== Caenorhabditis elegans Nematode cuticle collagen N-terminal domain-containing protein (col-184) ==

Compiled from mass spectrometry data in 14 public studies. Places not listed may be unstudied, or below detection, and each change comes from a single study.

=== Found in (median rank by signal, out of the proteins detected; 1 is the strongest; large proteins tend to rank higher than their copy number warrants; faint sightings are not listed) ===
- whole organism [#1000 of 4800 (4 studies, 410 to 2100)]
- whole body [#1500 of 5100 (4 studies, 590 to 2700)]
- adult worm [#1200 of 2100 (1 study)]
- young adult [#2700 of 5400 (1 study)]
- whole animal [#3100 of 5500 (2 studies, 2900 to 3300)]

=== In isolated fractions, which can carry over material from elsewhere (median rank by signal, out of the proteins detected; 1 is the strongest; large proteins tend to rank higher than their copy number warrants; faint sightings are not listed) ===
- whole animal, polysomes [#410 of 2900 (1 study)]
- whole animal, insoluble fraction [#620 of 3900 (1 study)]

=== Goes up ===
- adult day 10 vs adult day 1 [single whole adult Caenorhabditis elegans worms]: 11× (n=10)
- adult day 5 vs adult day 1 [single whole adult Caenorhabditis elegans worms]: 6.6× (n=11)
- day 6 vs day 0, wild type [insoluble protein aggregates from Caenorhabditis elegans]: 4.1× (n=3)
- 200 µg/mL silica nanoparticles vs water mock control [whole 4-day-old adult Caenorhabditis elegans EG1285 unc-47p::GFP GABAergic reporter worms]: 3.2× (n=6)

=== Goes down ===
- day 15 vs day 1 of adulthood, wild type [whole adult C. elegans worms]: 2.5× (n=4)
- metformin (100 mM) vs untreated, in wild-type worms [whole wild-type Caenorhabditis elegans worms grown on E. coli]: 2.9× (n=3)
- cisplatin (300 ug/ml, 6 h) vs untreated, in sek-1 mutants [1-day-old adult Caenorhabditis elegans sek-1 mutant worms]: 1.4× (n=4)

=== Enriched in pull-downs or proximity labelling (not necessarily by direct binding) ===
- UFD-3 TurboID pull-down vs no TurboID control [streptavidin pull-downs from Caenorhabditis elegans worms]: 9.4× (n=3)